Title: Sushi domain containing 5 (Susd5) in Rattus norvegicus [D3ZSC1]

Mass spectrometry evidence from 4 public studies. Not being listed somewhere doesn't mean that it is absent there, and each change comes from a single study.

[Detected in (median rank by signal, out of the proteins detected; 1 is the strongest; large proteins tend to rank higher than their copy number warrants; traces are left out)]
RCS cells; no. 350 of 3400 (1 study)
bone marrow mesenchymal stromal cells; no. 1500 of 7300 (1 study)
frontal cortex; no. 3300 of 4800 (1 study)

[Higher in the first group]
Torin1 vs untreated, wild type [rat RCS chondrosarcoma cells]: 1.5x (n=4)

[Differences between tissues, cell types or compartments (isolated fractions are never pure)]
defect callus with scaffold vs contralateral bone, diabetic rats, 21 days [femoral bone tissue of rats]: 1.4x higher (n=4)